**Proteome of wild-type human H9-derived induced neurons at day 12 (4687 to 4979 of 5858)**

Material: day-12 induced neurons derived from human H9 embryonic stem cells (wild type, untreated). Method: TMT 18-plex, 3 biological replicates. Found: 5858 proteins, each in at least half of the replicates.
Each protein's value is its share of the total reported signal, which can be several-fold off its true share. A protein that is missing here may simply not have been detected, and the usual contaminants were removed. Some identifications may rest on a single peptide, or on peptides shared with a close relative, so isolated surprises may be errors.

rank	symbol	protein	share (ppm)
4687	METTL14	N(6)-adenosine-methyltransferase non-catalytic subunit METTL14	22
4688	GGCX	Vitamin K-dependent gamma-carboxylase	22
4689	SRRM4	Serine/arginine repetitive matrix protein 4	22
4690	USP3	Ubiquitin carboxyl-terminal hydrolase 3	22
4691	KIF20B	Kinesin-like protein KIF20B	22
4692	RFTN2	Raftlin-2	22
4693	ERMP1	Endoplasmic reticulum metallopeptidase 1	22
4694	DSN1	Kinetochore-associated protein DSN1 homolog	22
4695	ALKBH5	RNA demethylase ALKBH5	22
4696	CEP192	Centrosomal protein of 192 kDa	22
4697	SLX9	Ribosome biogenesis protein SLX9 homolog	21
4698	ST7	Suppressor of tumorigenicity 7 protein	21
4699	DENND1B	DENN domain-containing protein 1B	21
4700	TMEM63B	Mechanosensitive cation channel TMEM63B	21
4701	TTC7B	Tetratricopeptide repeat protein 7B	21
4702	ARHGAP39	Rho GTPase-activating protein 39	21
4703	NIP7	60S ribosome subunit biogenesis protein NIP7 homolog	21
4704	RAB24	Ras-related protein Rab-24	21
4705	DENND5B	DENN domain-containing protein 5B	21
4706	CAAP1	Caspase activity and apoptosis inhibitor 1	21
4707	C2CD2L	Phospholipid transfer protein C2CD2L	21
4708	ARMC10	Armadillo repeat-containing protein 10	21
4709	CARHSP1	Calcium-regulated heat-stable protein 1	21
4710	ZCCHC9	Zinc finger CCHC domain-containing protein 9	21
4711	RBM3	RNA-binding protein 3	21
4712	PARP4	Protein mono-ADP-ribosyltransferase PARP4	21
4713	ROR2	Tyrosine-protein kinase transmembrane receptor ROR2	21
4714	TAPT1	Transmembrane anterior posterior transformation protein 1 homolog	21
4715	ITFG2	KICSTOR complex protein ITFG2	21
4716	MTHFS	5-formyltetrahydrofolate cyclo-ligase	21
4717	HEATR3	HEAT repeat-containing protein 3	21
4718	GTF2H1	General transcription factor IIH subunit 1	21
4719	KIF20A	Kinesin-like protein KIF20A	21
4720	RFX3	Transcription factor RFX3	21
4721	MIDEAS	Mitotic deacetylase-associated SANT domain protein	21
4722	RFX7	DNA-binding protein RFX7	21
4723	PIGG	GPI ethanolamine phosphate transferase 2, catalytic subunit	21
4724	DNAJC25	DnaJ homolog subfamily C member 25	21
4725	AGPAT5	1-acyl-sn-glycerol-3-phosphate acyltransferase epsilon	21
4726	MICU3	Calcium uptake protein 3, mitochondrial	21
4727	SLFN5	Schlafen family member 5	21
4728	TLK2	Serine/threonine-protein kinase tousled-like 2	21
4729	IPO13	Importin-13	21
4730	C2CD5	C2 domain-containing protein 5	21
4731	MOCS1	Molybdenum cofactor biosynthesis protein 1	21
4732	SRP19	Signal recognition particle 19 kDa protein	21
4733	RPL27A	Large ribosomal subunit protein uL15	21
4734	TMTC3	Protein O-mannosyl-transferase TMTC3	21
4735	CHPF	Chondroitin sulfate synthase 2	21
4736	GIPC1	PDZ domain-containing protein GIPC1	21
4737	BMP2K	BMP-2-inducible protein kinase	21
4738	TIMELESS	Protein timeless homolog	21
4739	VPS25	Vacuolar protein-sorting-associated protein 25	21
4740	TMEM131	Transmembrane protein 131	21
4741	AFF3	AF4/FMR2 family member 3	21
4742	CRPPA	D-ribitol-5-phosphate cytidylyltransferase	21
4743	BACH2	Transcription regulator protein BACH2	21
4744	ZNF593	Zinc finger protein 593	21
4745	NYNRIN	Protein NYNRIN	21
4746	YIPF5	Protein YIPF5	21
4747	USP13	Ubiquitin carboxyl-terminal hydrolase 13	21
4748	TDP2	Tyrosyl-DNA phosphodiesterase 2	21
4749	UXS1	UDP-glucuronic acid decarboxylase 1	21
4750	RIOK3	Serine/threonine-protein kinase RIO3	21
4751	NLGN2	Neuroligin-2	21
4752	BCL9L	B-cell CLL/lymphoma 9-like protein	21
4753	ST3GAL2	CMP-N-acetylneuraminate-beta-galactosamide-alpha-2,3-sialyltransferase 2	21
4754	ZNF143	Zinc finger protein 143	21
4755	RIN2	Ras and Rab interactor 2	21
4756	ZCCHC17	Zinc finger CCHC domain-containing protein 17	21
4757	KIAA1586	E3 SUMO-protein ligase KIAA1586	21
4758	POLR3C	DNA-directed RNA polymerase III subunit RPC3	21
4759	PIGA	Phosphatidylinositol N-acetylglucosaminyltransferase subunit A	21
4760	GRWD1	Glutamate-rich WD repeat-containing protein 1	21
4761	ATP2A1	Sarcoplasmic/endoplasmic reticulum calcium ATPase 1	20
4762	CLCN4	H(+)/Cl(-) exchange transporter 4	20
4763	MADD	MAP kinase-activating death domain protein	20
4764	ARL1	ADP-ribosylation factor-like protein 1	20
4765	SNX17	Sorting nexin-17	20
4766	ELFN1	Protein ELFN1	20
4767	GADD45GIP1	Large ribosomal subunit protein mL64	20
4768	CARD19	Caspase recruitment domain-containing protein 19	20
4769	CEP44	Centrosomal protein of 44 kDa	20
4770	ATG5	Autophagy protein 5	20
4771	HDAC4	Histone deacetylase 4	20
4772	TMED1	Transmembrane emp24 domain-containing protein 1	20
4773	TTC38	Tetratricopeptide repeat protein 38	20
4774	RP9	Retinitis pigmentosa 9 protein	20
4775	PPP2R3A	Serine/threonine-protein phosphatase 2A regulatory subunit B'' subunit alpha	20
4776	RETREG3	Reticulophagy regulator 3	20
4777	USP40	Ubiquitin carboxyl-terminal hydrolase 40	20
4778	RAB32	Ras-related protein Rab-32	20
4779	MRPL3	Large ribosomal subunit protein uL3m	20
4780	HAUS7	HAUS augmin-like complex subunit 7	20
4781	PTPRU	Receptor-type tyrosine-protein phosphatase U	20
4782	MAP7D3	MAP7 domain-containing protein 3	20
4783	CWC22	Pre-mRNA-splicing factor CWC22 homolog	20
4784	ACP2	Lysosomal acid phosphatase	20
4785	ZC3HC1	Zinc finger C3HC-type protein 1	20
4786	ACTR5	Actin-related protein 5	20
4787	CNOT6L	CCR4-NOT transcription complex subunit 6-like	20
4788	SIRT6	NAD-dependent protein deacylase sirtuin-6	20
4789	DECR2	Peroxisomal 2,4-dienoyl-CoA reductase [(3E)-enoyl-CoA-producing]	20
4790	NOA1	Nitric oxide-associated protein 1	20
4791	ATP2C1	Calcium-transporting ATPase type 2C member 1	20
4792	DROSHA	Ribonuclease 3	20
4793	TUBA4A	Tubulin alpha-4A chain	20
4794	EEPD1	Endonuclease/exonuclease/phosphatase family domain-containing protein 1	20
4795	C1orf174	UPF0688 protein C1orf174	20
4796	CCDC92	Coiled-coil domain-containing protein 92	20
4797	SLC44A2	Choline transporter-like protein 2	20
4798	DNMBP	Dynamin-binding protein	20
4799	PHKG2	Phosphorylase b kinase gamma catalytic chain, liver/testis isoform	20
4800	PEX3	Peroxisomal biogenesis factor 3	20
4801	PPP1R14A	Protein phosphatase 1 regulatory subunit 14A	20
4802	COA7	Cytochrome c oxidase assembly factor 7	20
4803	ZNF423	Zinc finger protein 423	20
4804	KIF21B	Kinesin-like protein KIF21B	20
4805	SFXN2	Sideroflexin-2	20
4806	ATG9A	Autophagy-related protein 9A	20
4807	FN1	Fibronectin	20
4808	KLHL22	Kelch-like protein 22	20
4809	AMOT	Angiomotin	20
4810	SLC7A5	Large neutral amino acids transporter small subunit 1	20
4811	ALG1	Chitobiosyldiphosphodolichol beta-mannosyltransferase	20
4812	MAP2K7	Dual specificity mitogen-activated protein kinase kinase 7	20
4813	ZZZ3	ZZ-type zinc finger-containing protein 3	20
4814	NDE1	Nuclear distribution protein nudE homolog 1	20
4815	MEX3C	RNA-binding E3 ubiquitin-protein ligase MEX3C	20
4816	ATG4A	Cysteine protease ATG4A	20
4817	CGN	Cingulin	19
4818	USP28	Ubiquitin carboxyl-terminal hydrolase 28	19
4819	CTSA	Lysosomal protective protein	19
4820	GREB1L	GREB1-like protein	19
4821	THTPA	Thiamine-triphosphatase	19
4822	MAGT1	Dolichyl-diphosphooligosaccharide--protein glycosyltransferase subunit MAGT1	19
4823	ZSCAN21	Zinc finger and SCAN domain-containing protein 21	19
4824	SHANK3	SH3 and multiple ankyrin repeat domains protein 3	19
4825	SUMF2	Inactive C-alpha-formylglycine-generating enzyme 2	19
4826	NAB2	NGFI-A-binding protein 2	19
4827	PANK2	Pantothenate kinase 2, mitochondrial	19
4828	TP53RK	EKC/KEOPS complex subunit TP53RK	19
4829	MMGT1	ER membrane protein complex subunit 5	19
4830	DNAAF5	Dynein axonemal assembly factor 5	19
4831	INPP1	Inositol polyphosphate 1-phosphatase	19
4832	CCDC8	Coiled-coil domain-containing protein 8	19
4833	WIPF1	WAS/WASL-interacting protein family member 1	19
4834	HOOK2	Protein Hook homolog 2	19
4835	TOP3B	DNA topoisomerase 3-beta-1	19
4836	ATF2	Cyclic AMP-dependent transcription factor ATF-2	19
4837	ARMCX2	Armadillo repeat-containing X-linked protein 2	19
4838	ALG9	Alpha-1,2-mannosyltransferase ALG9	19
4839	PAAF1	Proteasomal ATPase-associated factor 1	19
4840	SLIT2	Slit homolog 2 protein	19
4841	MAGI3	Membrane-associated guanylate kinase, WW and PDZ domain-containing protein 3	19
4842	IVNS1ABP	Influenza virus NS1A-binding protein	19
4843	GNG3	Guanine nucleotide-binding protein G(I)/G(S)/G(O) subunit gamma-3	19
4844	DAG1	Dystroglycan 1	19
4845	SMARCAL1	SWI/SNF-related matrix-associated actin-dependent regulator of chromatin subfamily A-like protein 1	19
4846	ARL6	ADP-ribosylation factor-like protein 6	19
4847	CACHD1	VWFA and cache domain-containing protein 1	19
4848	RLF	Zinc finger protein Rlf	19
4849	FECH	Ferrochelatase, mitochondrial	19
4850	MRPL22	Large ribosomal subunit protein uL22m	19
4851	CNTNAP3B	Contactin-associated protein-like 3B	19
4852	ZNF496	Zinc finger protein 496	19
4853	GOSR2	I3L0K1_HUMAN Golgi SNAP receptor complex member 2	19
4854	FAM117A	Protein FAM117A	19
4855	CLK1	Dual specificity protein kinase CLK1	19
4856	PTPA	Serine/threonine-protein phosphatase 2A activator	19
4857	AAMP	Angio-associated migratory cell protein	19
4858	CLCN3	H(+)/Cl(-) exchange transporter 3	19
4859	PRKAA2	5'-AMP-activated protein kinase catalytic subunit alpha-2	19
4860	FBXL19	F-box/LRR-repeat protein 19	19
4861	PPOX	Protoporphyrinogen oxidase	19
4862	LOXL1	Lysyl oxidase homolog 1	19
4863	TBC1D22B	TBC1 domain family member 22B	19
4864	TRAF3	TNF receptor-associated factor 3	19
4865	SELENOF	Selenoprotein F	19
4866	PLXNB1	Plexin-B1	19
4867	ASIC1	Acid-sensing ion channel 1	19
4868	DNAJC11	DnaJ homolog subfamily C member 11	19
4869	RBFA	Putative ribosome-binding factor A, mitochondrial	19
4870	REEP2	Receptor expression-enhancing protein 2	19
4871	FARS2	Phenylalanine--tRNA ligase, mitochondrial	19
4872	SMARCD3	SWI/SNF-related matrix-associated actin-dependent regulator of chromatin subfamily D member 3	19
4873	LRCH4	Leucine-rich repeat and calponin homology domain-containing protein 4	19
4874	RPP40	Ribonuclease P protein subunit p40	19
4875	DAB2IP	Disabled homolog 2-interacting protein	19
4876	CHGA	Chromogranin-A	18
4877	STK33	Serine/threonine-protein kinase 33	18
4878	KIFAP3	Kinesin-associated protein 3	18
4879	MVD	Diphosphomevalonate decarboxylase	18
4880	CLN6	Ceroid-lipofuscinosis neuronal protein 6	18
4881	GRAMD4	GRAM domain-containing protein 4	18
4882	GOLGA1	Golgin subfamily A member 1	18
4883	CYTH2	Cytohesin-2	18
4884	SETD1B	Histone-lysine N-methyltransferase SETD1B	18
4885	CCDC167	Coiled-coil domain-containing protein 167	18
4886	CD81	CD81 antigen	18
4887	NFYA	Nuclear transcription factor Y subunit alpha	18
4888	URB1	Nucleolar pre-ribosomal-associated protein 1	18
4889	PTEN	Phosphatidylinositol 3,4,5-trisphosphate 3-phosphatase and dual-specificity protein phosphatase PTEN	18
4890	FARP2	FERM, ARHGEF and pleckstrin domain-containing protein 2	18
4891	TMA16	Translation machinery-associated protein 16	18
4892	TAMM41	Phosphatidate cytidylyltransferase, mitochondrial	18
4893	TTF1	Transcription termination factor 1	18
4894	FAF2	FAS-associated factor 2	18
4895	CDC34	Ubiquitin-conjugating enzyme E2 R1	18
4896	WNK2	Serine/threonine-protein kinase WNK2	18
4897	RANBP9	Ran-binding protein 9	18
4898	SLC17A7	Vesicular glutamate transporter 1	18
4899	CTSZ	Cathepsin Z	18
4900	PARS2	Probable proline--tRNA ligase, mitochondrial	18
4901	BBX	HMG box transcription factor BBX	18
4902	NCAM2	Neural cell adhesion molecule 2	18
4903	MELTF	Melanotransferrin	18
4904	ZNF629	Zinc finger protein 629	18
4905	BNIP1	Vesicle transport protein SEC20	18
4906	SLC31A1	High affinity copper uptake protein 1	18
4907	DESI1	Desumoylating isopeptidase 1	18
4908	MGME1	Mitochondrial genome maintenance exonuclease 1	18
4909	AIP	AH receptor-interacting protein	18
4910	SBF2	Myotubularin-related protein 13	18
4911	SYVN1	E3 ubiquitin-protein ligase synoviolin	18
4912	GORASP1	Golgi reassembly-stacking protein 1	18
4913	NOC4L	Nucleolar complex protein 4 homolog	18
4914	FIGN	Fidgetin	18
4915	METTL15	12S rRNA N(4)-cytidine methyltransferase METTL15	18
4916	UPRT	Uracil phosphoribosyltransferase homolog	18
4917	UBAC2	Ubiquitin-associated domain-containing protein 2	18
4918	ECD	Protein ecdysoneless homolog	18
4919	HS6ST1	Heparan-sulfate 6-O-sulfotransferase 1	18
4920	NTAQ1	Protein N-terminal glutamine amidohydrolase	18
4921	NACC1	Nucleus accumbens-associated protein 1	18
4922	ANAPC7	Anaphase-promoting complex subunit 7	18
4923	ARFGAP3	ADP-ribosylation factor GTPase-activating protein 3	18
4924	GALNT7	N-acetylgalactosaminyltransferase 7	18
4925	PWP1	Periodic tryptophan protein 1 homolog	18
4926	SLC30A9	Proton-coupled zinc antiporter SLC30A9, mitochondrial	18
4927	DDX52	Probable ATP-dependent RNA helicase DDX52	18
4928	MFAP1	Microfibrillar-associated protein 1	18
4929	HSD17B7	3-keto-steroid reductase/17-beta-hydroxysteroid dehydrogenase 7	18
4930	PIGS	GPI-anchor transamidase component PIGS	18
4931	ABI1	Abl interactor 1	17
4932	BCKDHB	2-oxoisovalerate dehydrogenase subunit beta, mitochondrial	17
4933	GNG7	Guanine nucleotide-binding protein G(I)/G(S)/G(O) subunit gamma-7	17
4934	TMEM106B	Transmembrane protein 106B	17
4935	ZNF800	Zinc finger protein 800	17
4936	DNAJC1	DnaJ homolog subfamily C member 1	17
4937	DPYS	Dihydropyrimidinase	17
4938	SESN3	Sestrin-3	17
4939	TMBIM6	Bax inhibitor 1	17
4940	NPTN	Neuroplastin	17
4941	LIN7C	Protein lin-7 homolog C	17
4942	NECTIN1	Nectin-1	17
4943	CHCHD4	Mitochondrial intermembrane space import and assembly protein 40	17
4944	ZNF8	Zinc finger protein 8	17
4945	DHX33	ATP-dependent RNA helicase DHX33	17
4946	DGKA	Diacylglycerol kinase alpha	17
4947	UBXN6	UBX domain-containing protein 6	17
4948	CDKN2AIPNL	CDKN2AIP N-terminal-like protein	17
4949	CLYBL	Citramalyl-CoA lyase, mitochondrial	17
4950	TRAF6	TNF receptor-associated factor 6	17
4951	SEC11C	Signal peptidase complex catalytic subunit SEC11C	17
4952	SENP1	Sentrin-specific protease 1	17
4953	KAT2A	Histone acetyltransferase KAT2A	17
4954	USP16	Ubiquitin carboxyl-terminal hydrolase 16	17
4955	MRPL1	Large ribosomal subunit protein uL1m	17
4956	TRMT2A	tRNA (uracil-5-)-methyltransferase homolog A	17
4957	MRPS23	Small ribosomal subunit protein mS23	17
4958	PUS7L	Pseudouridylate synthase PUS7L	17
4959	TOR1B	Torsin-1B	17
4960	L2HGDH	L-2-hydroxyglutarate dehydrogenase, mitochondrial	17
4961	UACA	Uveal autoantigen with coiled-coil domains and ankyrin repeats	17
4962	POLD3	DNA polymerase delta subunit 3	17
4963	CNOT11	CCR4-NOT transcription complex subunit 11	17
4964	PCDHB10	Protocadherin beta-10	17
4965	TAF10	Transcription initiation factor TFIID subunit 10	17
4966	HNRNPCL1	Heterogeneous nuclear ribonucleoprotein C-like 1	17
4967	KHDC4	KH homology domain-containing protein 4	17
4968	HIF1AN	Hypoxia-inducible factor 1-alpha inhibitor	17
4969	PODXL2	Podocalyxin-like protein 2	17
4970	TCEAL4	Transcription elongation factor A protein-like 4	17
4971	KAT14	Cysteine-rich protein 2-binding protein	17
4972	NDUFAF1	Complex I intermediate-associated protein 30, mitochondrial	17
4973	ONECUT1	Hepatocyte nuclear factor 6	17
4974	PSME3IP1	PSME3-interacting protein	17
4975	OXSM	3-oxoacyl-[acyl-carrier-protein] synthase, mitochondrial	17
4976	C6orf89	Bombesin receptor-activated protein C6orf89	16
4977	HCCS	Holocytochrome c-type synthase	16
4978	TMED8	Protein TMED8	16
4979	CKAP2	Cytoskeleton-associated protein 2	16